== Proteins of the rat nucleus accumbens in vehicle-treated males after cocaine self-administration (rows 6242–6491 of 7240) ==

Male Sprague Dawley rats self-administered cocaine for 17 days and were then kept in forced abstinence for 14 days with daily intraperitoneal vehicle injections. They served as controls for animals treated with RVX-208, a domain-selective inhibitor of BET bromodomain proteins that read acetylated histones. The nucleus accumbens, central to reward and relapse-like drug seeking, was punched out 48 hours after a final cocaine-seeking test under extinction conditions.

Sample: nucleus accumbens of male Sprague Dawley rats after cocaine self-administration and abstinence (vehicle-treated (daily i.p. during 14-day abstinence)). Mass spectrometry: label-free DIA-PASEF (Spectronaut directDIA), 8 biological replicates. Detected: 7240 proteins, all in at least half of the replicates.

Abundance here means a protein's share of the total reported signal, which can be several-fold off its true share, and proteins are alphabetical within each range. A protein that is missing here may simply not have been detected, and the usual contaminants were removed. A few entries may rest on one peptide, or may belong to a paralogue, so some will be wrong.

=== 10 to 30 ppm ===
- Aladin WD repeat nucleoporin (Aaas)
- ATP-binding cassette sub-family A member 7 (Abca7)
- ATP-binding cassette subfamily C member 4 (Abcc4)
- Ankyrin repeat and BTB domain containing 3 (Abtb3)
- 1-aminocyclopropane-1-carboxylate synthase (Accs)
- Adenylate cyclase type 6 (Adcy6)
- Adiponectin receptor 1 (Adipor1)
- Argonaute RISC component 1 (Ago1)
- Aldo-keto reductase family 1 member C15 (Akr1c15)
- RAC-beta serine/threonine-protein kinase (Akt2)
- ALG1, chitobiosyldiphosphodolichol beta-mannosyltransferase (Alg1)
- Dol-P-Glc:Glc(2)Man(9)GlcNAc(2)-PP-Dol alpha-1,2-glucosyltransferase (Alg10b)
- Anaphase promoting complex subunit 7 (Anapc7)
- Angel homolog 2 (Angel2)
- Amyloid beta precursor protein binding family B member 2 (Apbb2)
- Arrestin domain-containing protein 1 (Arrdc1)
- Aspartate beta-hydroxylase domain containing 1 (Asphd1)
- Transcriptional regulator ATRX (Atrx)
- B9 domain-containing protein 2 (B9d2)
- Apoptosis regulator BAX (Bax)
- Bardet-Biedl syndrome 7 (Bbs7)
- Branched-chain-amino-acid aminotransferase, mitochondrial (Bcat2)
- Polycomb complex protein BMI-1 (Bmi1)
- receptor protein serine/threonine kinase (Bmpr2)
- Bromodomain containing 3 (Brd3)
- Caspase activity and apoptosis inhibitor 1 (Caap1)
- Voltage-dependent L-type calcium channel subunit alpha-1S (Cacna1s)
- Calmodulin-lysine N-methyltransferase (Camkmt)
- Carbonic anhydrase (Car12)
- Caspase-9 (Casp9)
- Caveolae-associated protein 3 (Cavin3)
- Coiled-coil domain-containing protein 141 (Ccdc141)
- Gastrin/cholecystokinin type B receptor (Cckbr)
- Cyclin-dependent kinase 11B (Cdk11b)
- Cyclin-dependent kinase 9 (Cdk9)
- Cilia and flagella associated protein 410 (Cfap410)
- DNA helicase (Chd3)
- Choline dehydrogenase, mitochondrial (Chdh)
- Chimerin 2 (Chn2)
- Muscarinic acetylcholine receptor M3 (Chrm3)
- Neuronal acetylcholine receptor subunit beta-2 (Chrnb2)
- Carbohydrate sulfotransferase 1 (Chst1)
- H(+)/Cl(-) exchange transporter 7 (Clcn7)
- CCR4-NOT transcription complex, subunit 4 (Cnot4)
- Conserved oligomeric Golgi complex subunit 8 (Cog8)
- COMM domain-containing protein 1 (Commd1)
- COMM domain containing 7 (Commd7)
- Cysteine-rich protein 1 (Crip1)
- Crooked neck-like protein 1 (Crnkl1)
- Ciliary rootlet coiled-coil, rootletin (Crocc)
- Peroxisomal carnitine O-octanoyltransferase (Crot)
- CUB and Sushi multiple domains 2 (Csmd2)
- Cytoplasmic tRNA 2-thiolation protein 2 (Ctu2)
- Cullin-7 (Cul7)
- Cytochrome b5 reductase 4 (Cyb5r4)
- Cytochrome P450 (Cyp2s1)
- Dachshund family transcription factor 1 (Dach1)
- 5'-(N(7)-methylguanosine 5'-triphospho)-[mRNA] hydrolase (Dcp1a)
- Dehydrogenase/reductase X-linked (Dhrsx)
- DEAH-box helicase 32 (putative) (Dhx32)
- Death inducer-obliterator 1 (Dido1)
- Dixin (Dixdc1)
- Dedicator of cytokinesis 2 (Dock2)
- Dr1-associated corepressor (Drap1)
- Dystrobrevin beta (Dtnb)
- Dual specificity protein phosphatase 12 (Dusp12)
- Dishevelled segment polarity protein 3 (Dvl3)
- 3-hydroxyisobutyryl-CoA hydrolase (Echdc2)
- Endosome-lysosome associated apoptosis and autophagy regulator 1 (Elapor1)
- Elongation of very long chain fatty acids protein 4 (Elovl4)
- Elongator complex protein 6 (Elp6)
- mannosyl-glycoprotein endo-beta-N-acetylglucosaminidase (Engase)
- Enkurin, TRPC channel interacting protein (Enkur)
- L-lactate dehydrogenase A chain (ENSRNOG00000063729)
- E1A binding protein p400 (Ep400)
- Ectopic P-granules 5 autophagy tethering factor (Epg5)
- Epoxide hydrolase 4 (Ephx4)
- Receptor tyrosine-protein kinase erbB-3 (Erbb3)
- Fas apoptotic inhibitory molecule 1 (Faim)
- Family with sequence similarity 163, member B (Fam163b)
- Phenylalanine--tRNA ligase, mitochondrial (Fars2)
- Fibrillin 1 (Fbn1)
- F-box protein 10 (Fbxo10)
- F-box only protein 31 (Fbxo31)
- Fibroblast growth factor receptor (Fgfr3)
- FHF complex subunit HOOK interacting protein 2B (Fhip2b)
- Forkhead box O3 (Foxo3)
- Frizzled-2 (Fzd2)
- Ganglioside-induced differentiation-associated-protein 2 (Gdap2)
- Glycerophosphodiester phosphodiesterase domain containing 2 (Gdpd2)
- Gamma-glutamylaminecyclotransferase (Ggact)
- mRNA export factor GLE1 (Gle1)
- Glomulin, FKBP associated protein (Glmn)
- Glycerate kinase (Glyctk)
- Glypican 5 (Gpc5)
- G protein-coupled receptor associated sorting protein 2 (Gprasp2)
- Glutamate receptor (Grik3)
- Glutamate receptor-interacting protein 2 (Grip2)
- General transcription factor IIH subunit 1 (Gtf2h1)
- Hdc homolog, cell cycle regulator (Heca)
- Helicase with zinc finger (Helz)
- Hephaestin (Heph)
- Histone PARylation factor 1 (Hpf1)
- Heat shock protein family A (Hsp70) member 12B (Hspa12b)
- Intercellular adhesion molecule 2 (Icam2)
- Immunoglobulin (CD79A) binding protein 1b (Igbp1b)
- MCG141619-like (Igkv5-45l1)
- Immunoglobulin superfamily, member 3 (Igsf3)
- Indolethylamine N-methyltransferase (Inmt)
- Integrator complex subunit 5 (Ints5)
- Insulin receptor substrate 2 (Irs2)
- Inward rectifier potassium channel 16 (Kcnj16)
- Potassium channel tetramerization domain containing 17 (Kctd17)
- Lysine-specific histone demethylase (Kdm1a)
- Kinesin-like protein KIF3C (Kif3c)
- Kelch-like family member 11 (Klhl11)
- Ragulator complex protein LAMTOR4 (Lamtor4)
- La ribonucleoprotein 4 (Larp4)
- LAS1-like, ribosome biogenesis factor (Las1l)
- Layilin (Layn)
- Hormone-sensitive lipase (Lipe)
- Lipase maturation factor (Lmf1)
- ferroxidase (LOC108352322)
- glyceraldehyde-3-phosphate dehydrogenase (phosphorylating) (LOC120101714)
- Leucine rich repeats and calponin homology domain containing 2 (Lrch2)
- E3 ubiquitin-protein ligase listerin (Ltn1)
- Macrophage immunometabolism regulator (Macir)
- MAGE family member D2 (Maged2)
- Mitogen-activated protein kinase kinase kinase 10 (Map3k10)
- MAPK-interacting and spindle-stabilizing protein-like (Mapk1ip1l)
- Matrilin 4 (Matn4)
- Methyl-CpG binding domain protein 1 (Mbd1)
- Myocyte-specific enhancer factor 2A (Mef2a)
- Glyceraldehyde-3-phosphate dehydrogenase (Mir100hgl)
- CDK-activating kinase assembly factor MAT1 (Mnat1)
- Vacuolar fusion protein MON1 homolog (Mon1b)
- Mitochondrial inner membrane protein Mpv17 (Mpv17)
- Mitochondrial ribosomal protein L48 (Mrpl48)
- Mitochondrial ribosomal protein L55 (Mrpl55)
- Mitochondrial ribosomal protein S17 (Mrps17)
- Small ribosomal subunit protein bS6m (Mrps6)
- Myotubularin related protein 14 (Mtmr14)
- Interferon-induced GTP-binding protein Mx2 (Mx2)
- Myosin light chain kinase, smooth muscle (Mylk)
- Rab effector MyRIP (Myrip)
- Nicotinate phosphoribosyltransferase (Naprt)
- Nuclear cap-binding protein subunit 3 (Ncbp3)
- Negative elongation factor complex member C/D (Nelfcd)
- exo-alpha-sialidase (Neu2)
- Nuclear factor NF-kappa-B p105 subunit (Nfkb1)
- Nuclear transcription factor Y subunit gamma (Nfyc)
- Sodium/potassium-transporting ATPase subunit beta-1-interacting protein (Nkain4)
- Nitric oxide synthase-interacting protein (Nosip)
- Nucleoporin 160 (Nup160)
- Nuclear pore complex protein Nup50 (Nup50)
- ubiquitinyl hydrolase 1 (Otub2)
- Esterase OVCA2 (Ovca2)
- Paladin (Pald1)
- Poly(ADP-ribose) glycohydrolase (Parg)
- Sister chromatid cohesion protein PDS5 homolog A (Pds5a)
- Paternally expressed 3 (Peg3)
- Peroxisomal targeting signal 1 receptor (Pex5)
- Protein-glucosylgalactosylhydroxylysine glucosidase (Pgghg)
- Phosphatase and actin regulator (Phactr2)
- Phosphorylase b kinase regulatory subunit (Phka2)
- Phospholipase D family, member 4 (Pld4)
- Pleckstrin homology and FYVE domain containing 2 (Plekhf2)
- GDP-fucose protein O-fucosyltransferase 2 (Pofut2)
- Amidophosphoribosyltransferase (Ppat)
- Prospero homeobox 2 (Prox2)
- Phosphatidylserine synthase 1 (Ptdss1)
- protein-tyrosine-phosphatase (Ptprd)
- UPF0449 protein C19orf25 homolog (Q6AY72)
- Rac family small GTPase 2 (Rac2)
- Retinoic acid induced 1 (Rai1)
- RNA-binding protein 10 (Rbm10)
- Regulator of G-protein signaling 19 (Rgs19)
- Rhomboid domain containing 2 (Rhbdd2)
- RNA helicase (Rig1)
- GTP-binding protein Rit2 (Rit2)
- Ring finger protein 11 (Rnf11)
- E3 ubiquitin-protein ligase RNF34 (Rnf34)
- Ribonuclease P protein subunit p25 (Rpp25)
- 40S ribosomal protein S12 (Rps12l7)
- non-specific serine/threonine protein kinase (Rps6kc1)
- Radial spoke head protein 9 homolog (Rsph9)
- Selenocysteine lyase (Scly)
- Semaphorin 4G (Sema4g)
- selenide, water dikinase (Sephs2)
- SET domain containing 1A, histone lysine methyltransferase (Setd1a)
- Splicing factor 3B subunit 5 (Sf3b5)
- Small G protein signaling modulator 2 (Sgsm2)
- SID1 transmembrane family member 2 (Sidt2)
- Signal-induced proliferation-associated 1 like 2 (Sipa1l2)
- SLAIN motif family, member 2 (Slain2)
- Sulfate anion transporter 1 (Slc26a1)
- Heme transporter HRG1 (Slc48a1)
- Smoothelin (Smtn)
- Stannin (Snn)
- Sorting nexin 11 (Snx11)
- SOS Ras/Rho guanine nucleotide exchange factor 2 (Sos2)
- Spermatogenesis associated 33 (Spata33)
- Spermatogenesis associated, serine-rich 2 (Spats2)
- Spindlin-1 (Spin1)
- Signal peptide peptidase-like 2B (Sppl2b)
- Steroid receptor RNA activator 1 (Sra1)
- ST8 alpha-N-acetyl-neuraminide alpha-2,8-sialyltransferase 3 (St8sia3)
- StAR-related lipid transfer protein 3 (Stard3)
- Sulfatase modifying factor 1 (Sumf1)
- Synapse differentiation inducing 1-like (Syndig1l)
- Transport and golgi organization 2 homolog (Tango2)
- Tubulin-specific chaperone cofactor E-like protein (Tbcel)
- TBC1 domain containing kinase (Tbck)
- Telomerase protein component 1 (Tep1)
- Testis expressed 10 (Tex10)
- Transforming growth factor beta-1-induced transcript 1 protein (Tgfb1i1)
- THO complex subunit 2 (Thoc2)
- Transmembrane protein 130 (Tmem130)
- BOS complex subunit TMEM147 (Tmem147)
- Transmembrane protein 87A (Tmem87a)
- Tumor protein p53 binding protein, 2 (Tp53bp2)
- Taperin (Tprn)
- Translationally-controlled tumor protein (Tpt1l2)
- tRNA (adenine(58)-N(1))-methyltransferase catalytic subunit TRMT61A (Trmt61a)
- Tetraspanin (Tspan14)
- Tetraspanin-5 (Tspan5)
- TSPY-like 5 (Tspyl5)
- Tau tubulin kinase 2 (Ttbk2)
- Titin (Ttn)
- Tubulin alpha-1C chain (Tuba1c)
- Ubiquitin associated and SH3 domain containing, B (Ubash3b)
- E2 ubiquitin-conjugating enzyme (Ube2a)
- Ubiquitin protein ligase E3 component n-recognin 7 (Ubr7)
- Protein unc-119 homolog A (Unc119)
- Upregulator of cell proliferation (Urgcp)
- ubiquitinyl hydrolase 1 (Usp25)
- ubiquitinyl hydrolase 1 (Usp35)
- Similar to RIKEN cDNA 5830475I06 (Vwa5al1)
- GATOR2 complex protein WDR24 (Wdr24)
- Protein wntless homolog (Wls)
- non-specific serine/threonine protein kinase (Wnk3)
- Sialate:O-sulfotransferase 1 (Wscd1)
- XK-related protein 6 (Xkr6)
- XK-related protein 7 (Xkr7)
- Exportin 6 (Xpo6)
- YjeF N-terminal domain containing 3 (Yjefn3)
- Palmitoyltransferase (Zdhhc18)
- Palmitoyltransferase (Zdhhc20)
- RING-type E3 ubiquitin transferase (Zfp598)
- Zinc finger, MIZ-type containing 2 (Zmiz2)